**Oryza sativa Os07g0477500 Os07g0477500 protein**

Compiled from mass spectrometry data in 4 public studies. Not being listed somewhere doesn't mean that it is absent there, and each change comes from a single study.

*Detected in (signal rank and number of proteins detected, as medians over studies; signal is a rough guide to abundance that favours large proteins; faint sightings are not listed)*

- leaf	rank 2600 of 7500 (3 studies, 1800 to 4200)
- shoot (Oryza sativa with Rhizoctonia solani)	rank 2800 of 4300 (1 study)
- shoot	rank 2900 of 4300 (1 study)
- seed	rank 3900 of 6000 (1 study)